# Sporulation stage II, protein E (CD630_26850) in Clostridioides difficile [Q183C1]

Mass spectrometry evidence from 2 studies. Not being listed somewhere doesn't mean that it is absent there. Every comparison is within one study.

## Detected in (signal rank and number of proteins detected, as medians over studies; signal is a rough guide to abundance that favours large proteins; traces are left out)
- cultured cells (Clostridioides difficile with Agathobacter rectalis) — no. 630 of 1700 (1 study)
- cultured cells — no. 930 of 1700 (2 studies, 870 to 980)

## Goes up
- co-culture with Agathobacter rectalis vs mono-culture — Clostridioides difficile 630 grown anaerobically in mGAM medium — 1.5× (n=4)